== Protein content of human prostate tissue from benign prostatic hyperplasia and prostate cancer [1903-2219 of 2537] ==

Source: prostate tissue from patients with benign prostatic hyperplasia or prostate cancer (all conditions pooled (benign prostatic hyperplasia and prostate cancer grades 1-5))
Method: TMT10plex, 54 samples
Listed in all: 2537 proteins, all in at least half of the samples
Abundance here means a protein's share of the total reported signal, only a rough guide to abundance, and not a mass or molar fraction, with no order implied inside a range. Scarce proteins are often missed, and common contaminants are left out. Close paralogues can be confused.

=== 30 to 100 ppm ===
gene	description
AOX1	Aldehyde oxidase
AP2A2	AP-2 complex subunit alpha-2
APPL2	DCC-interacting protein 13-beta
ATP5MK	ATP synthase F(0) complex subunit k, mitochondrial
AUH	Methylglutaconyl-CoA hydratase, mitochondrial
BRK1	Protein BRICK1
BTF3L4	Transcription factor BTF3 homolog 4
C6	Complement component C6
CDC5L	Cell division cycle 5-like protein
CDK5/CDK1/CDK2/…	Cyclin-dependent kinase 5
CFD	Complement factor D
CHMP1A	Charged multivesicular body protein 1a
CLNS1A	Methylosome subunit pICln
COL5A1/COL11A1	Collagen alpha-1(V) chain
COMMD3	COMM domain-containing protein 3
CRKL	Crk-like protein
CSK	Tyrosine-protein kinase CSK
EIF2A	Eukaryotic translation initiation factor 2A
EIF2AK2	Interferon-induced, double-stranded RNA-activated protein kinase
EIF4G2	Eukaryotic translation initiation factor 4 gamma 2
ENY2	Transcription and mRNA export factor ENY2
EPS15L1	Epidermal growth factor receptor substrate 15-like 1
FAM114A1	Protein NOXP20
FCGBP	IgGFc-binding protein
FDPS	Farnesyl pyrophosphate synthase
FN3KRP	Ketosamine-3-kinase
GALK1	Galactokinase
GIPC1	PDZ domain-containing protein GIPC1
GLRX5	Glutaredoxin-related protein 5, mitochondrial
GUK1	Guanylate kinase
HABP2	Factor VII-activating protease
HDHD5	Haloacid dehalogenase-like hydrolase domain-containing 5
HSD17B8	(3R)-3-hydroxyacyl-CoA dehydrogenase
IGLC7	Immunoglobulin lambda constant 7
IGLV1-51	Immunoglobulin lambda variable 1-51
IRF2BPL	Probable E3 ubiquitin-protein ligase IRF2BPL
ISOC2	Isochorismatase domain-containing protein 2
KIF26B	Kinesin-like protein KIF26B
KRAS/NRAS/HRAS	GTPase KRas
MFGE8	Lactadherin
MTCH2	Mitochondrial carrier homolog 2
MTFR1L	Mitochondrial fission regulator 1-like
MXRA7	Matrix-remodeling-associated protein 7
NDUFA12	NADH dehydrogenase [ubiquinone] 1 alpha subcomplex subunit 12
NDUFB10	NADH dehydrogenase [ubiquinone] 1 beta subcomplex subunit 10
NEDD4L	E3 ubiquitin-protein ligase NEDD4-like
NENF	Neudesin
NFIB	Nuclear factor 1 B-type
NOMO3/NOMO2/NOMO1	BOS complex subunit NOMO3
NPLOC4	Nuclear protein localization protein 4 homolog
NUDT2	Bis(5'-nucleosyl)-tetraphosphatase [asymmetrical]
PABPC4	Polyadenylate-binding protein 4
PBDC1	Protein PBDC1
PFDN6	Prefoldin subunit 6
PIP4K2C	Phosphatidylinositol 5-phosphate 4-kinase type-2 gamma
PKP2	Plakophilin-2
PNPO	Pyridoxine-5'-phosphate oxidase
POFUT1	GDP-fucose protein O-fucosyltransferase 1
PPIH	Peptidyl-prolyl cis-trans isomerase H
PPIL1	Peptidyl-prolyl cis-trans isomerase-like 1
PPP1R11	E3 ubiquitin-protein ligase PPP1R11
PRXL2B	Prostamide/prostaglandin F synthase
PSMB8	Proteasome subunit beta type-8
RAP1A	Ras-related protein Rap-1A
RBM10	RNA-binding protein 10
RGS10	Regulator of G-protein signaling 10
RPL15	Large ribosomal subunit protein eL15
RPL31	Large ribosomal subunit protein eL31
RPL37A	Large ribosomal subunit protein eL43
RTN3	Reticulon-3
SAFB2	Scaffold attachment factor B2
SH3GLB2	Endophilin-B2
SIAE	Sialate O-acetylesterase
SLC25A11	Mitochondrial 2-oxoglutarate/malate carrier protein
SLC25A13	Electrogenic aspartate/glutamate antiporter SLC25A13, mitochondrial
SLC39A7	Zinc transporter SLC39A7
SLC45A3	Solute carrier family 45 member 3
SLPI	Antileukoproteinase
SNRPC	U1 small nuclear ribonucleoprotein C
SNRPF	Small nuclear ribonucleoprotein F
STXBP3	Syntaxin-binding protein 3
TM9SF3	Transmembrane 9 superfamily member 3
TMEM87A	Transmembrane protein 87A
TOP2B	DNA topoisomerase 2-beta
TPMT	Thiopurine S-methyltransferase
TPPP	Tubulin polymerization-promoting protein
TSPAN8	Tetraspanin-8
TUBB3	Tubulin beta-3 chain
UACA	Uveal autoantigen with coiled-coil domains and ankyrin repeats
UBQLN4/UBQLN1	Ubiquilin-4

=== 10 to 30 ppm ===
gene	protein
AASS	Alpha-aminoadipic semialdehyde synthase, mitochondrial
ABCE1	ATP-binding cassette sub-family E member 1
ACAD9	Complex I assembly factor ACAD9, mitochondrial
ACOT9	Acyl-coenzyme A thioesterase 9, mitochondrial
ACOX1	Peroxisomal acyl-coenzyme A oxidase 1
ACTL6A	Actin-like protein 6A
ACTR1B	Beta-centractin
ADI1	Acireductone dioxygenase
ADO	2-aminoethanethiol dioxygenase
AGFG2	Arf-GAP domain and FG repeat-containing protein 2
ALOX15B	Polyunsaturated fatty acid lipoxygenase ALOX15B
AMACR	Alpha-methylacyl-CoA racemase
ANK3	Ankyrin-3
AP3D1	AP-3 complex subunit delta-1
ARF6	ADP-ribosylation factor 6
ARGLU1	Arginine and glutamate-rich protein 1
ATP2B4/ATP2B1/ATP2B3	Plasma membrane calcium-transporting ATPase 4
BAG6	Large proline-rich protein BAG6
BROX	BRO1 domain-containing protein BROX
BUD31	Protein BUD31 homolog
C1QB	Complement C1q subcomponent subunit B
C1S	Complement C1s subcomponent
C8orf82	UPF0598 protein C8orf82
CAB39L	Calcium-binding protein 39-like
CARS1	Cysteine--tRNA ligase, cytoplasmic
CARS2	Probable cysteine--tRNA ligase, mitochondrial
CASK	Peripheral plasma membrane protein CASK
CCN3	CCN family member 3
CDC42BPB	Serine/threonine-protein kinase MRCK beta
CHERP	Calcium homeostasis endoplasmic reticulum protein
CHMP3	Charged multivesicular body protein 3
CIAPIN1	Anamorsin
CISD2	CDGSH iron-sulfur domain-containing protein 2
CKAP5	Cytoskeleton-associated protein 5
CKM	Creatine kinase M-type
CLIC6	Chloride intracellular channel protein 6
COCH	Cochlin
COL3A1	Collagen alpha-1(III) chain
COPS6	COP9 signalosome complex subunit 6
CPD	Carboxypeptidase D
CPPED1	Serine/threonine-protein phosphatase CPPED1
CRABP2	Cellular retinoic acid-binding protein 2
CRISPLD2	Cysteine-rich secretory protein LCCL domain-containing 2
CROCC	Rootletin
CUL3	Cullin-3
CUL5	Cullin-5
CYFIP1	Cytoplasmic FMR1-interacting protein 1
DIABLO	Diablo IAP-binding mitochondrial protein
DNAH3	Dynein axonemal heavy chain 3
DNAJB11	DnaJ homolog subfamily B member 11
DNAJB4	DnaJ homolog subfamily B member 4
DNAJC9	DnaJ homolog subfamily C member 9
DTYMK	Thymidylate kinase
DYNLT1	Dynein light chain Tctex-type 1
ECHDC2	Enoyl-CoA hydratase domain-containing protein 2, mitochondrial
EEF1A2	Elongation factor 1-alpha 2
EEF1E1	Eukaryotic translation elongation factor 1 epsilon-1
EFHD2	EF-hand domain-containing protein D2
EIF2B1	Translation initiation factor eIF2B subunit alpha
ENOSF1	Mitochondrial enolase superfamily member 1
ENPP1	Ectonucleotide pyrophosphatase/phosphodiesterase family member 1
ENPP4	Bis(5'-adenosyl)-triphosphatase ENPP4
EPB41L3	Band 4.1-like protein 3
ERC1	ELKS/Rab6-interacting/CAST family member 1
EXOSC6	Exosome complex component MTR3
FABP4	Fatty acid-binding protein, adipocyte
FAM3B	Protein FAM3B
FKBP10	Peptidyl-prolyl cis-trans isomerase FKBP10
GAK	Cyclin-G-associated kinase
GALK2	N-acetylgalactosamine kinase
GAR1	H/ACA ribonucleoprotein complex subunit 1
GBF1	Golgi-specific brefeldin A-resistance guanine nucleotide exchange factor 1
GFM1	Elongation factor G, mitochondrial
GGA1	ADP-ribosylation factor-binding protein GGA1
GGT1/GGTLC3/GGT3P/…	Glutathione hydrolase 1 proenzyme
GLA	Alpha-galactosidase A
GMFG	Glia maturation factor gamma
GNAI3	Guanine nucleotide-binding protein G(i) subunit alpha-3
GNAO1	Guanine nucleotide-binding protein G(o) subunit alpha
GNPDA2	Glucosamine-6-phosphate deaminase 2
GOLGA2	Golgin subfamily A member 2
GRIPAP1	GRIP1-associated protein 1
GTF3C3	General transcription factor 3C polypeptide 3
H2BC21/H2BC3/H2BC17	Histone H2B type 2-E
HACD3	Very-long-chain (3R)-3-hydroxyacyl-CoA dehydratase 3
HBG2/HBG1	Hemoglobin subunit gamma-2
HINT3	Adenosine 5'-monophosphoramidase HINT3
HPCA/NCALD/HPCAL1	Neuron-specific calcium-binding protein hippocalcin
HSPB8	Heat shock protein beta-8
IDH3G	Isocitrate dehydrogenase [NAD] subunit gamma, mitochondrial
IFT27	Intraflagellar transport protein 27 homolog
IGFBP2	Insulin-like growth factor-binding protein 2
IGHV3-7	Immunoglobulin heavy variable 3-7
IPO7	Importin-7
IRGQ	Immunity-related GTPase family Q protein
ISG15	Ubiquitin-like protein ISG15
ITGAV	Integrin alpha-V
ITSN1	Intersectin-1
KIAA1217	Sickle tail protein homolog
KYAT3	Kynurenine--oxoglutarate transaminase 3
LAMTOR2	Ragulator complex protein LAMTOR2
LAMTOR3	Ragulator complex protein LAMTOR3
LSM6	U6 snRNA-associated Sm-like protein LSm6
MACROD1	ADP-ribose glycohydrolase MACROD1
MAP2K4	Dual specificity mitogen-activated protein kinase kinase 4
MAP7	Ensconsin
MAVS	Mitochondrial antiviral-signaling protein
MICAL1	[F-actin]-monooxygenase MICAL1
MIX23	Protein MIX23
MMP7	Matrilysin
MMP9	Matrix metalloproteinase-9
MOGS	Mannosyl-oligosaccharide glucosidase
MRC2	C-type mannose receptor 2
MRPL44	Large ribosomal subunit protein mL44
MRPL49	Large ribosomal subunit protein mL49
MT1F	Metallothionein-1F
MTIF2	Translation initiation factor IF-2, mitochondrial
MYEF2	Myelin expression factor 2
MYO1D	Unconventional myosin-Id
MZB1	Marginal zone B- and B1-cell-specific protein
NAAA	N-acylethanolamine-hydrolyzing acid amidase
NADK2	NAD kinase 2, mitochondrial
NAGA	Alpha-N-acetylgalactosaminidase
NCK1	SH2/SH3 adapter protein NCK1
NCSTN	Nicastrin
NDUFB5	NADH dehydrogenase [ubiquinone] 1 beta subcomplex subunit 5, mitochondrial
NDUFB6	NADH dehydrogenase [ubiquinone] 1 beta subcomplex subunit 6
NEFM	Neurofilament medium polypeptide
NOP58	Nucleolar protein 58
NPEPL1	Probable aminopeptidase NPEPL1
NT5C2	Cytosolic purine 5'-nucleotidase
NTPCR	Cancer-related nucleoside-triphosphatase
NUDT9	ADP-ribose pyrophosphatase, mitochondrial
NUP62	Nuclear pore glycoprotein p62
PBLD	Phenazine biosynthesis-like domain-containing protein
PCNP	PEST proteolytic signal-containing nuclear protein
PCYT2	Ethanolamine-phosphate cytidylyltransferase
PDCD10	Programmed cell death protein 10
PDCD5	Programmed cell death protein 5
PDE12	2',5'-phosphodiesterase 12
PDLIM2	PDZ and LIM domain protein 2
PEBP4	Phosphatidylethanolamine-binding protein 4
PFAS	Phosphoribosylformylglycinamidine synthase
PICALM	Phosphatidylinositol-binding clathrin assembly protein
PIP4K2B/PIP4K2A	Phosphatidylinositol 5-phosphate 4-kinase type-2 beta
POGLUT3	Protein O-glucosyltransferase 3
POLR1C	DNA-directed RNA polymerases I and III subunit RPAC1
PPID	Peptidyl-prolyl cis-trans isomerase D
PPIF	Peptidyl-prolyl cis-trans isomerase F, mitochondrial
PPM1H	Protein phosphatase 1H
PPP1CA	Serine/threonine-protein phosphatase PP1-alpha catalytic subunit
PPP1R1B	Protein phosphatase 1 regulatory subunit 1B
PPP1R2B/PPP1R2	Protein phosphatase inhibitor 2 family member B
PRCP	Lysosomal Pro-X carboxypeptidase
PRPF6	Pre-mRNA-processing factor 6
PSCA	Prostate stem cell antigen
PTER	N-acetyltaurine hydrolase
PTRH2	Peptidyl-tRNA hydrolase 2, mitochondrial
PTTG1IP	Pituitary tumor-transforming gene 1 protein-interacting protein
RAB27A	Ras-related protein Rab-27A
RAB35	Ras-related protein Rab-35
RAB5A	Ras-related protein Rab-5A
RAB8A/RAB8B	Ras-related protein Rab-8A
RAD21	Double-strand-break repair protein rad21 homolog
RANBP3	Ran-binding protein 3
RAP2C/RAP2A	Ras-related protein Rap-2c
RBMXL1	RNA binding motif protein, X-linked-like-1
RDH14	Retinol dehydrogenase 14
RECQL	ATP-dependent DNA helicase Q1
REPS1	RalBP1-associated Eps domain-containing protein 1
REPS2	RalBP1-associated Eps domain-containing protein 2
RHOG	Rho-related GTP-binding protein RhoG
RMDN3	Regulator of microtubule dynamics protein 3
RNF114	E3 ubiquitin-protein ligase RNF114
RPL19	Large ribosomal subunit protein eL19
RPL27A	Large ribosomal subunit protein uL15
RPL32	Large ribosomal subunit protein eL32
RPS15	Small ribosomal subunit protein uS19
RRS1	Ribosome biogenesis regulatory protein homolog
RSL1D1	Ribosomal L1 domain-containing protein 1
SACM1L	Phosphatidylinositol-3-phosphatase SAC1
SERPINA6	Corticosteroid-binding globulin
SETD7	Histone-lysine N-methyltransferase SETD7
SFXN1	Sideroflexin-1
SLC25A10	Mitochondrial dicarboxylate carrier
SMAD4	Mothers against decapentaplegic homolog 4
SMARCA5	SWI/SNF-related matrix-associated actin-dependent regulator of chromatin subfamily A member 5
SNRNP40	U5 small nuclear ribonucleoprotein 40 kDa protein
SNRPA1	U2 small nuclear ribonucleoprotein A'
SNRPB2	U2 small nuclear ribonucleoprotein B''
SNTB1	Beta-1-syntrophin
SPAG9	C-Jun-amino-terminal kinase-interacting protein 4
SRP68	Signal recognition particle subunit SRP68
SRSF5	Serine/arginine-rich splicing factor 5
STAT6	Signal transducer and activator of transcription 6
STK26/STK25	Serine/threonine-protein kinase 26
STX7	Syntaxin-7
SUPT6H	Transcription elongation factor SPT6
SYNJ2BP	Synaptojanin-2-binding protein
SYNPO	Synaptopodin
TAOK3	Serine/threonine-protein kinase TAO3
TAPBP	Tapasin
TBC1D9B	TBC1 domain family member 9B
TCERG1	Transcription elongation regulator 1
TIMM50	Mitochondrial import inner membrane translocase subunit TIM50
TIMM8B	Mitochondrial import inner membrane translocase subunit Tim8 B
TMEM109	Voltage-gated monoatomic cation channel TMEM109
TMEM43	Transmembrane protein 43
TMOD1	Tropomodulin-1
TMX1	Thioredoxin-related transmembrane protein 1
TNS2	Tensin-2
TPPP3	Tubulin polymerization-promoting protein family member 3
TRIM33	E3 ubiquitin-protein ligase TRIM33
TRNT1	CCA tRNA nucleotidyltransferase 1, mitochondrial
TSNAX	Translin-associated protein X
TUBG2/TUBG1	Tubulin gamma-2 chain
UAP1L1	UDP-N-acetylhexosamine pyrophosphorylase-like protein 1
UBR4	E3 ubiquitin-protein ligase UBR4
UBXN4	UBX domain-containing protein 4
UCHL5	Ubiquitin carboxyl-terminal hydrolase isozyme L5
VWA5A	von Willebrand factor A domain-containing protein 5A
WASF2	Actin-binding protein WASF2
WFS1	Wolframin
XRN2	5'-3' exoribonuclease 2
YLPM1	YLP motif-containing protein 1
ZC3H15	Zinc finger CCCH domain-containing protein 15
ZPR1	Zinc finger protein ZPR1